TG 18:1_18:1_24:0

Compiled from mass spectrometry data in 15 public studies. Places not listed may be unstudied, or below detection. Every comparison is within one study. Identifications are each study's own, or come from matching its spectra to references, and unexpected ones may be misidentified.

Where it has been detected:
basal ganglia (Mus musculus): 2 studies
cerebellum (Mus musculus): 2 studies
cerebral cortex (Mus musculus): 2 studies
hippocampus (Mus musculus): 2 studies
hypothalamus (Mus musculus): 2 studies
medulla (Mus musculus): 2 studies
midbrain (Mus musculus): 2 studies
olfactory bulb (Mus musculus): 2 studies
pons (Mus musculus): 2 studies
thalamus (Mus musculus): 2 studies
liver (Mus musculus): 2 studies
Abram cells (Canis lupus familiaris): 1 study
Angus cells (Canis lupus familiaris): 1 study
C2 cells (Canis lupus familiaris): 1 study
CML10C2 cells (Canis lupus familiaris): 1 study
CML6M cells (Canis lupus familiaris): 1 study
CMT12 cells (Canis lupus familiaris): 1 study
CMT27 cells (Canis lupus familiaris): 1 study
D17 cells (Canis lupus familiaris): 1 study
DH82 cells (Canis lupus familiaris): 1 study
Den-HSA cells (Canis lupus familiaris): 1 study
Gracie cells (Canis lupus familiaris): 1 study
Jones cells (Canis lupus familiaris): 1 study
Moresco cells (Canis lupus familiaris): 1 study
OSA8 cells (Canis lupus familiaris): 1 study
Tyler1 cells (Canis lupus familiaris): 1 study
skeletal muscle (Danio rerio): 1 study
bone (Homo sapiens): 1 study
A375 cells (Homo sapiens): 1 study
U2OS cells (Homo sapiens): 1 study
MIA PaCa-2 cells (Homo sapiens): 1 study
Hep3B cells (Homo sapiens): 1 study
blood plasma (Mus musculus): 1 study
liver tumor (Mus musculus): 1 study
pancreatic tumor cancer cells (Mus musculus): 1 study
bone marrow-derived macrophages (Mus musculus): 1 study

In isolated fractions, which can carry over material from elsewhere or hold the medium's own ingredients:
skeletal muscle, mitochondria (Mus musculus): 1 study

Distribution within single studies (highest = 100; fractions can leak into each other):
Mus musculus: medulla 100, cerebellum 87, thalamus 77, midbrain 70, down to olfactory bulb 25

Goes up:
LPS plus IFNγ vs untreated — bone marrow-derived macrophages from mice — 6x (n=4)
hepatocyte-specific Fitm2 knockout vs floxed control — liver of chow-fed mice — 2.7x (n=5)
dimerizer (24 h) vs untreated — human U2OS osteosarcoma cells expressing Dmr-PERK — 1.9x (n=3)

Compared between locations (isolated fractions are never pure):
cerebellum vs cerebral cortex — brain regions of 92-week-old wild-type C57BL/6N mice — 1.8x higher (n=16)